Homo sapiens PIGR Polymeric immunoglobulin receptor [P01833]

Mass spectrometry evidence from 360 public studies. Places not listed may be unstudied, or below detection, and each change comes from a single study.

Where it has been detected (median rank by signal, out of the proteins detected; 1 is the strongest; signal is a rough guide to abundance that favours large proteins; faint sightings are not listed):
- tear fluid and conjunctival cells: no. 4 of 1100 (1 study)
- nasal secretions: no. 5 of 1400 (1 study)
- uterine fluid: no. 9 of 2400 (1 study)
- feces: no. 5 of 610 (1 study)
- tear fluid: no. 11 of 1800 (9 studies, middle half 9 to 13)
- saliva: no. 6 of 520 (17 studies, middle half 4 to 11)
- saliva (microbial community with Homo sapiens): no. 11 of 1100 (1 study)
- bronchoalveolar lavage fluid: no. 15 of 1800 (5 studies, 4 to 49)
- colon goblet cells: no. 29 of 6800 (1 study)
- breast milk: no. 7 of 270 (2 studies, 3 to 11)
- nasopharyngeal swab (Homo sapiens with Severe acute respiratory syndrome coronavirus 2): no. 5 of 100 (1 study)
- gut microbiome (microbial community with Homo sapiens): no. 14 of 790 (1 study)
- stool: no. 11 of 370 (1 study)
- ocular surface: no. 23 of 1600 (1 study)
- upper respiratory tract swabs (Homo sapiens with Severe acute respiratory syndrome coronavirus 2): no. 22 of 1200 (1 study)
- sputum: no. 21 of 960 (5 studies, 2 to 47)
- urine: no. 20 of 700 (16 studies, middle half 14 to 42)
- feces (microbial community with Homo sapiens): no. 21 of 500 (4 studies, 9 to 50)
- colon organoids: no. 85 of 5400 (2 studies, 37 to 130)
- transplanted colon organoids: no. 80 of 4700 (1 study)
- bronchoalveolar lavage fluid (Homo sapiens with Severe acute respiratory syndrome coronavirus 2): no. 34 of 720 (1 study)
- nasal epithelium ALI culture: no. 100 of 4300 (1 study)
- ascending colon: no. 82 of 2300 (1 study)
- bile: no. 81 of 2000 (2 studies, 49 to 110)
- proximal colon: no. 71 of 1600 (1 study)
- stool microbiome (microbial community with Homo sapiens): no. 51 of 720 (1 study)
- tumor: no. 150 of 6200 (1 study)
- distal colon: no. 79 of 1600 (1 study)
- olfactory mucosa: no. 130 of 3300 (1 study)
- honeycomb cyst airway: no. 140 of 3500 (1 study)
- breast: no. 140 of 3900 (4 studies, 110 to 360)
- cervix: no. 51 of 460 (1 study)
- colon mucosa: no. 150 of 3700 (4 studies, 86 to 240)
- colorectal adenoma: no. 200 of 5200 (2 studies, 180 to 220)
- vagina (microbial community with Homo sapiens): no. 62 of 520 (1 study)
- breast lobules: no. 89 of 900 (1 study)
- LS180 cells: no. 340 of 11000 (1 study)
- kidney stone: no. 67 of 400 (1 study)
- buccal epithelial cells: no. 71 of 440 (1 study)
- colorectal tumor: no. 220 of 4000 (5 studies, 140 to 680)
- colon: no. 180 of 2700 (11 studies, middle half 160 to 260)
- rectal cancer: no. 240 of 4000 (1 study)
- nasal mucosa: no. 190 of 2400 (2 studies, 180 to 200)
- intestine: no. 180 of 2200 (1 study)
- nasal epithelium ALI culture (Homo sapiens with Severe acute respiratory syndrome coronavirus 2): no. 260 of 4300 (1 study)
- gingival crevicular fluid: no. 120 of 880 (1 study)
- intestinal organoids: no. 140 of 1200 (2 studies, 53 to 240)
- dental plaque (microbial community with Homo sapiens): no. 210 of 2500 (1 study)
- ovarian carcinoma: no. 300 of 4400 (1 study)
- bronchial epithelial cells: no. 290 of 3700 (1 study)
- ileum: no. 290 of 3500 (1 study)
- enteroids: no. 410 of 6300 (1 study)
- intestinal epithelial cell monolayers: no. 390 of 5500 (1 study)
- outer annulus fibrosus: no. 200 of 1500 (1 study)
- air-liquid interface bronchial epithelial cultures (Homo sapiens with Rhinovirus C): no. 240 of 1900 (1 study)
- amniotic fluid: no. 230 of 1700 (2 studies, 200 to 250)
- gastric tumor stroma: no. 220 of 1500 (1 study)
- arterial media: no. 160 of 670 (1 study)
- gastric cancer cell lines: no. 540 of 7500 (1 study)
- ileal surface epithelium: no. 220 of 1100 (1 study)
- appendix: no. 300 of 2000 (1 study)
- lens: no. 210 of 980 (1 study)
- gingival crevicular fluid (Homo sapiens with microbial community): no. 340 of 2500 (1 study)
- kidney cortex: no. 490 of 4600 (2 studies, 410 to 560)
- lung: no. 430 of 3100 (9 studies, middle half 310 to 650)
- intracranial artery: no. 160 of 420 (1 study)
- epiretinal membrane: no. 270 of 1200 (1 study)
- inner limiting membrane: no. 210 of 670 (1 study)
- pancreatic ductal adenocarcinoma xenograft (Homo sapiens with Mus musculus): no. 430 of 2800 (1 study)
- surgical drain fluid: no. 340 of 1700 (1 study)
- gastric tumor tissue: no. 320 of 1500 (1 study)
- pancreatic tumor: no. 610 of 5100 (4 studies, 390 to 1200)
- terminal ileum: no. 340 of 1500 (1 study)
- small airway: no. 460 of 2600 (1 study)
- NP/inner annulus fibrosus: no. 290 of 990 (1 study)
- pancreatic tumor epithelium: no. 520 of 3200 (1 study)
- epithelium overlying fibroblastic foci: no. 460 of 2500 (1 study)
- iPSC-derived microglia: no. 780 of 6700 (2 studies, 260 to 1300)
- metastatic tumor: no. 440 of 2100 (1 study)
- kidney tubulointerstitium: no. 820 of 6800 (1 study)
- jejunal mucosa: no. 850 of 6400 (1 study)
- mammary gland: no. 340 of 950 (1 study)
- embryo: no. 390 of 1200 (1 study)
- blood plasma: no. 260 of 480 (26 studies, middle half 220 to 270)
- kidney: no. 640 of 3000 (9 studies, middle half 380 to 780)
- blood serum: no. 240 of 400 (17 studies, middle half 210 to 270)
- lung tumor: no. 820 of 4700 (5 studies, 640 to 1600)
- seminal plasma: no. 260 of 460 (2 studies, 78 to 440)
- drain fluid: no. 460 of 1500 (1 study)
- fibroblastic foci: no. 630 of 2700 (1 study)
- lung airway cells: no. 480 of 1500 (1 study)
- endometrium: no. 790 of 4000 (1 study)
- aqueous humor: no. 420 of 1100 (3 studies, 400 to 1300)
- semen: no. 450 of 1300 (2 studies, 110 to 800)
- thrombus: no. 640 of 2300 (1 study)
- prostate: no. 670 of 2500 (2 studies, 390 to 940)
- sweat: no. 430 of 920 (2 studies, 420 to 430)
- bile duct: no. 960 of 4600 (1 study)
- jejunal enteroids: no. 1200 of 6700 (1 study)
- alveoli: no. 590 of 1400 (1 study)
- carotid atherosclerotic plaque: no. 1100 of 4400 (1 study)
- esophagus: no. 1100 of 4600 (4 studies, 700 to 2700)
- duodenum: no. 600 of 1300 (2 studies, 410 to 790)
- pancreatic tumor stroma: no. 740 of 1900 (1 study)
- glomerulus: no. 940 of 2900 (2 studies, 930 to 950)
- wound fluid: no. 480 of 750 (1 study)
- decidua: no. 790 of 1900 (1 study)
- tubulointerstitium: no. 660 of 1300 (1 study)
- NUGC-4 cells: no. 930 of 2300 (1 study)
- urinary bladder: no. 1400 of 4600 (1 study)
- pancreatic stroma: no. 930 of 2000 (1 study)
- kidney tubules: no. 1500 of 5000 (1 study)
- breast tumor: no. 1400 of 4800 (2 studies, 1300 to 1600)
- metastatic pancreatic ductal adenocarcinoma tumor: no. 1800 of 7000 (1 study)
- endometrial organoids: no. 710 of 1100 (1 study)
- follicular fluid: no. 680 of 980 (1 study)
- colon submucosa/wall: no. 1200 of 3000 (1 study)
- maternal-fetal contact region: no. 760 of 1200 (1 study)
- LS174T cells: no. 1500 of 4700 (2 studies, 530 to 2500)
- cerebrospinal fluid: no. 720 of 1100 (3 studies, 170 to 890)
- alveolar type 2 epithelial cells: no. 1200 of 2600 (1 study)
- exocrine pancreas parenchyma: no. 1200 of 2500 (1 study)
- pancreas: no. 2000 of 6300 (2 studies, 150 to 3800)
- mural thrombus: no. 1100 of 1700 (1 study)
- lymph node perfusate: no. 1000 of 1500 (1 study)
- choroid plexus organoids: no. 2100 of 6300 (1 study)
- glomeruli: no. 1600 of 3800 (2 studies, 870 to 2400)
- NUGC cells: no. 1300 of 2200 (1 study)
- RPMI 8226 cells: no. 1100 of 1600 (1 study)
- esophageal epithelium: no. 1400 of 2500 (1 study)
- ovary: no. 1400 of 2300 (1 study)
- stratum corneum: no. 1300 of 1800 (2 studies, 60 to 2500)
- hCMEC/D3 cells: no. 1700 of 3200 (1 study)
- liver metastasis: no. 2600 of 7000 (1 study)
- intermediate monocytes: no. 2000 of 4100 (1 study)
- ovarian tumor: no. 3000 of 7700 (2 studies, 67 to 6000)
- pancreatic duct-like organoids: no. 2400 of 4200 (1 study)
- skin organoid epidermis: no. 3100 of 7100 (1 study)
- sperm: no. 2800 of 5000 (4 studies, 1600 to 3500)
- Purkinje cells: no. 2300 of 3400 (1 study)
- liver: no. 3000 of 5400 (6 studies, 1000 to 4600)
- soleus muscle: no. 2800 of 4700 (2 studies, 2400 to 3200)
- pleura: no. 3100 of 5500 (1 study)
- iPSC-derived astrocytes (Homo sapiens with JC polyomavirus): no. 3800 of 7600 (1 study)
- mammary xenograft tumor (Homo sapiens with Mus musculus): no. 4000 of 8100 (1 study)
- luminal progenitor cells: no. 3500 of 5800 (1 study)
- iPSC-derived endothelial cells: no. 3900 of 6700 (1 study)
- Huh7 cells: no. 5000 of 11000 (1 study)
- 1321N1 cells: no. 5300 of 11000 (1 study)
- head and neck squamous cell carcinoma tumor: no. 4900 of 9200 (1 study)
- HEK293 cells: no. 4400 of 7300 (2 studies, 2500 to 6300)
- thoracic aorta: no. 4400 of 6800 (1 study)
- MDA-MB-468 cells: no. 5600 of 11000 (1 study)
- microglia: no. 4900 of 7200 (1 study)
- pancreatic neuroendocrine neoplasm: no. 4900 of 7000 (1 study)
- iPSC-derived macrophages: no. 5700 of 9100 (1 study)
- HCT116 cells: no. 6500 of 11000 (1 study)

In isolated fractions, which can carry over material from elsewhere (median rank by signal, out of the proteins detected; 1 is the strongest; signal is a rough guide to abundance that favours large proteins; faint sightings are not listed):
- bronchial epithelial cells, mucus: no. 5 of 4000 (1 study)
- nasal epithelial cells, mucus: no. 5 of 4000 (1 study)
- bronchoalveolar lavage fluid, depleted of abundant proteins: no. 6 of 1200 (2 studies, 1 to 10)
- saliva, extracellular vesicles: no. 7 of 660 (3 studies, 2 to 8)
- breast milk, milk serum: no. 4 of 200 (1 study)
- intestinal organoids, culture medium: no. 3 of 92 (1 study)
- bronchial epithelial cells, apical secretome: no. 8 of 500 (1 study)
- endometrial tumor, extracellular vesicles: no. 15 of 900 (1 study)
- 3D airway model, culture medium: no. 5 of 48 (1 study)
- feces, insoluble pellet (microbial community with Homo sapiens): no. 9 of 67 (1 study)
- HCC4006 cells, culture medium: no. 35 of 850 (1 study)
- colorectal cancer organoids, culture medium: no. 77 of 3700 (1 study)
- urine, extracellular vesicles: no. 42 of 960 (11 studies, middle half 26 to 120)
- wastewater, soluble fraction (Homo sapiens with Sus scrofa with Gallus gallus with Bos taurus with Rattus norvegicus with Mus musculus): no. 40 of 620 (1 study)
- spinal microtissues, culture medium: no. 47 of 830 (1 study)
- milk, extracellular vesicles: no. 20 of 140 (1 study)
- salivary pellicle, 3-min pellicle: no. 40 of 350 (1 study)
- breast adipose tissue, extracellular vesicles: no. 110 of 2300 (1 study)
- salivary pellicle, pellicle: no. 52 of 450 (1 study)
- appendix, lysosome-enriched fraction: no. 130 of 2100 (1 study)
- HCC4011 cells, culture medium: no. 87 of 850 (1 study)
- kidney organoids, cell surface: no. 64 of 350 (1 study)
- dental calculus, insoluble fraction (microbial community with Homo sapiens): no. 81 of 290 (1 study)
- amniotic fluid, depleted of abundant proteins (Homo sapiens with Human cytomegalovirus): no. 180 of 960 (1 study)
- primary hepatocytes, culture medium: no. 190 of 870 (1 study)
- Jurkat cells, SMA-resistant membranes: no. 260 of 1500 (1 study)
- cerebrospinal fluid, extracellular vesicles: no. 240 of 1300 (1 study)
- MCF7 cells, extracellular vesicles: no. 360 of 2600 (1 study)
- neutrophils, neutrophil extracellular traps: no. 180 of 640 (1 study)
- H3255 cells, culture medium: no. 220 of 840 (1 study)
- A549 cells, late endosomes (Homo sapiens with Influenza A virus): no. 830 of 7200 (1 study)
- lung, extracellular vesicles: no. 450 of 1800 (1 study)
- amniotic fluid, extracellular vesicles: no. 630 of 3400 (3 studies, 510 to 700)
- iPSC-derived motor neurons, synaptosomes: no. 630 of 3300 (1 study)
- LS1034 cells, culture medium: no. 1100 of 5700 (1 study)

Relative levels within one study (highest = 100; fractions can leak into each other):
- fractions of blood plasma: extracellular vesicles 100, whole 54
- proximal colon 100, distal colon 89, terminal ileum 23

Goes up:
- nsp15 K290A EndoU mutant vs wild-type SARS-CoV-2 (72 h) [human stem cell-derived lung alveolar type II epithelial cells]: quantified only in K290A 72h (n=3)
- about 26 weeks vs about 20 weeks of gestation [albumin-depleted amniotic fluid from pregnant women]: 1.5-fold (n=7)
- about 31-33 weeks vs about 20 weeks of gestation [albumin-depleted amniotic fluid from pregnant women]: 4.4-fold (n=7)
- about 31-33 weeks vs about 26 weeks of gestation [albumin-depleted amniotic fluid from pregnant women]: 2.6-fold (n=7)
- term vs second trimester gestation [extracellular vesicles isolated from human amniotic fluid]: 10-fold (n=6)
- perihilar cholangiocarcinoma vs intrahepatic cholangiocarcinoma on normal liver [fresh-frozen tumour tissue from patients with liver or bile duct cancers]: 6.8-fold (n=5)
- biliary atresia vs healthy controls [blood plasma of infants]: 5.9-fold (n=9)
- MIS-C acute stage vs febrile viral infection [blood plasma of children]: 1.8-fold (n=16)
- pancreatic ductal adenocarcinoma vs healthy control [serum of adults, discovery cohort]: 2.9-fold (n=60)
- ARDS vs healthy controls [serum from human adults]: 2.5-fold (n=5)
- COPD patients vs healthy controls [extracellular vesicles isolated by size-exclusion chromatography from bronchoalveolar lavage fluid of adults]: 3.2-fold (n=11)
- TNFa-mix vs untreated [human Caco-2 cells]: quantified only in TNFa-mix (n=6)
- differentiated cells vs stem cells [differentiated epithelial cells of human colon organoids grown in vitro vs stem cells of human colon organoids grown in vitro]: 2.1-fold (n=3)
- goblet cells vs stem cells [goblet cells of human colon organoids grown in vitro vs stem cells of human colon organoids grown in vitro]: 2-fold (n=3)
- neoplastic parenchyma vs histologically healthy acinar parenchyma [microdissected parenchymal regions of pancreas from pancreatic ductal adenocarcinoma patients]: 3.4-fold (n=9)
- basal-out suspension culture vs Matrigel culture, both in differentiation medium for 6 days [human jejunal enteroids derived from adult stem cells]: 40-fold (n=4)
- apical-out suspension culture vs Matrigel culture, both in differentiation medium for 6 days [human jejunal enteroids derived from adult stem cells]: 5.6-fold (n=4)
- T-cell-mediated rejection vs stable graft function control [formalin-fixed paraffin-embedded kidney transplant biopsies from patients]: quantified only in TCMR (n=5, technical repeats)
- polyomavirus BK nephropathy vs stable graft function control [formalin-fixed paraffin-embedded kidney transplant biopsies from patients]: quantified only in BK nephropathy (n=5, technical repeats)
- diabetic kidney disease vs non-diseased kidney [formalin-fixed paraffin-embedded kidney explant tissue from humans]: 5.4-fold (n=5)
- hepatocellular carcinoma tumor vs adjacent non-tumor tissue [liver tissue from patients with hepatocellular carcinoma]: 4.2-fold (n=124)
- hepatocellular carcinoma tumor vs matched adjacent non-tumor tissue [liver tissue of hepatocellular carcinoma patients]: 12-fold (n=8)
- hepatocellular carcinoma tumor vs adjacent non-tumorous liver [immune cell-depleted cell pellets (tumor, hepatocyte and stromal cells) from liver tissue of patients with hepatocellular carcinoma]: 5.2-fold (n=29)
- idiopathic pulmonary fibrosis vs non-ILD control [insoluble ECM fraction of human lung tissue]: 11-fold (n=5)
- idiopathic pulmonary fibrosis vs non-ILD control [soluble protein fraction of human lung tissue]: 14-fold (n=5)
- fibrotic honeycomb airways vs non-fibrotic control airways [airway cells laser-microdissected from human lung tissue sections]: 2.8-fold (n=6)
- fibrotic honeycomb airways vs fibrotic uninvolved airways [airway cells laser-microdissected from human lung tissue sections]: 2.5-fold (n=10)
- IFN-γ (24 h) vs no IFN-γ, both with negative control siRNA [human NCI-H1944 lung adenocarcinoma cells]: 2-fold (n=3)
- IFN-γ (48 h) vs no IFN-γ, both with negative control siRNA [human NCI-H1944 lung adenocarcinoma cells]: 2.3-fold (n=3)
- IFN-γ (24 h) vs no IFN-γ, both with PTP4A1 siRNA [human NCI-H1944 lung adenocarcinoma cells]: 2.2-fold (n=3)
- IFN-γ (48 h) vs no IFN-γ, both with PTP4A1 siRNA [human NCI-H1944 lung adenocarcinoma cells]: 2.9-fold (n=3)
- signet ring carcinoma cells vs non-cancerous epithelial cells [laser-microdissected cells from formalin-fixed prostate tissue of a patient with signet ring cell carcinoma]: 31-fold (n=3)
- olaparib plus abiraterone (24 h) vs untreated [patient-derived organoids from metastatic prostate cancer (line B110L)]: 2.4-fold (n=2)
- olaparib plus abiraterone vs olaparib alone (24 h) [patient-derived organoids from metastatic prostate cancer (line B110L)]: 2.5-fold (n=2)
- pasteurization (65 C, 30 min) vs non-processed [stimulated whole saliva pooled from healthy adult volunteers]: 2.8-fold (n=3)
- 1 month after non-surgical periodontal treatment vs before treatment [saliva of adults with stage III grade C periodontitis]: 1.7-fold (n=10)
- 6 months after non-surgical periodontal treatment vs before treatment [saliva of adults with stage III grade C periodontitis]: 1.6-fold (n=10)
- primary ciliary dyskinesia vs cystic fibrosis before therapy [sputum of adults and adolescents]: 3.1-fold (n=29)
- reconditioning with whole blood vs decellularized [tissue-engineered human veins]: 2.5-fold (n=15)

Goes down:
- adrenocortical tumour vs normal adrenal tissue [adrenal gland tissue from children]: 1.8-fold (n=32)
- Crohn's disease affected area vs control [ascending colon biopsies from pediatric patients]: 1.7-fold (n=32)
- Crohn's disease affected area vs non-affected area [ascending colon biopsies from pediatric patients]: 1.5-fold (n=32)
- activated platelet-rich plasma vs platelet-poor plasma [blood plasma fractions of elderly patients after depletion of abundant proteins]: 1.5-fold (n=32)
- 3 months after liposomal amphotericin B treatment vs active disease before treatment [plasma-derived extracellular vesicles from patients with visceral leishmaniasis]: 2-fold (n=3, technical repeats)
- 3 months postpartum vs third trimester of pregnancy [serum from mothers in a mother-infant cohort]: 2.5-fold (n=22)
- 12 months of age vs 3 months of age [serum from infants in a mother-infant cohort]: 1.6-fold (n=22)
- triple-negative breast tumor vs matched adjacent non-tumor tissue [surgically resected breast tissue from patients with triple-negative breast cancer]: 19-fold (n=9)
- SARS-CoV-2 infection (24 h) vs mock [human Calu-3 cells]: 1.5-fold (n=3)
- alpha variant SARS-CoV-2 (3 days) vs not infected [human Calu-3 lung adenocarcinoma cells]: 1.6-fold (n=3)
- alpha variant SARS-CoV-2 (7 days) vs not infected [human Calu-3 lung adenocarcinoma cells]: 1.7-fold (n=3)
- complicated lesion vs atheromatous plaque [human carotid artery tissue]: quantified only in Atheroma (n=5)
- colorectal cancer vs adenoma [colorectal carcinoma tissue vs colorectal adenoma tissue]: 2.1-fold (n=30)
- GSTP1 knockout vs control [single cells of a human cancer cell line]: 1.6-fold (n=38)
- Alzheimer's disease (Braak 4-6) vs non-demented controls (Braak 0-3) [frontal cortex tissue homogenates from human donors]: 1.7-fold (n=30)
- gefitinib-resistant HCC827/GR vs parental HCC827 [human HCC827 lung adenocarcinoma cells]: 9.4-fold (n=3)
- iPSC 201B7 vs parental dermal fibroblasts [human induced pluripotent stem cells 201B7 vs human dermal fibroblasts HDF1388 in culture]: quantified only in Fibroblasts (n=3)
- LPS (24 h) vs unstimulated [human iPSC-derived macrophages (KOLF2 line) differentiated in culture]: 2.2-fold (n=3)
- lung adenocarcinoma vs matched adjacent normal lung [surgically resected lung tissue from lung adenocarcinoma patients]: 2.5-fold (n=22)
- squamous cell carcinoma vs adenocarcinoma [early-stage non-small cell lung cancer tumours]: 2.2-fold (n=32)
- large cell carcinoma vs adenocarcinoma [early-stage non-small cell lung cancer tumours]: 2.1-fold (n=22)
- large cell neuroendocrine carcinoma vs adenocarcinoma [early-stage non-small cell lung cancer tumours]: 2.1-fold (n=10)
- squamous cell carcinoma vs adenocarcinoma [primary non-small cell lung tumours from patients]: 22-fold (n=24)
- fixed for 24 h (0.3) vs fresh [single human MDA cells]: 1.5-fold (n=19)
- SARS-CoV-2 infection (72 h) vs mock infection [primary human nasal epithelial cells differentiated at air-liquid interface]: 2-fold (n=6)
- diclofenac (6 h) vs untreated [primary human hepatocytes in culture]: 2.7-fold (n=3)
- interleukin-6 plus diclofenac vs interleukin-6 alone (6 h) [primary human hepatocytes in culture]: 2-fold (n=3)

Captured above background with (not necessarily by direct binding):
- CDK5RAP2 pull-down vs no-antibody control [centrosome-bait immunoprecipitates from iPSC-derived human neurons (day 40)]: quantified only in CDK5RAP2 (n=4)
- IRE1β-FLAG pull-down vs control without transgene [anti-FLAG pull-downs from human LS174T colon epithelial cells]: quantified only in IRE1β-FLAG (n=3)

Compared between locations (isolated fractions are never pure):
- extracellular vesicles vs input CSF [Homo sapiens cerebrospinal fluid]: 93-fold higher (n=2, technical repeats)
- cerebrospinal fluid vs blood plasma, medulloblastoma patients [Homo sapiens extracellular vesicles]: 6.3-fold lower (n=3)
- PC3 vs 22RV1 cells, both vehicle controls in full medium [Homo sapiens]: 5.1-fold lower (n=2)